**Plasmodium falciparum PF3D7_0528500 – F-actin-capping protein subunit alpha**

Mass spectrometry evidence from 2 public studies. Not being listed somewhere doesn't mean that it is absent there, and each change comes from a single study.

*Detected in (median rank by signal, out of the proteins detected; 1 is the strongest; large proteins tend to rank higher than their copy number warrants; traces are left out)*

- stage V gametocytes — rank 1500 of 2300 (1 study)
- gametocytes — rank 2700 of 4300 (1 study)

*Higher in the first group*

- Plasmodium falciparum IGP2 gametocytes in cultured human red blood cells; DPL deletion vs wild type, day 6: 1.7× (n=4)
- Plasmodium falciparum IGP2 gametocytes in cultured human red blood cells; DPL deletion vs wild type, day 9: 1.8× (n=4)

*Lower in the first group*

- Plasmodium falciparum parasites in cultured human red blood cells, whole cell lysate; GID2 knockout vs wild type: 2.1× (n=5)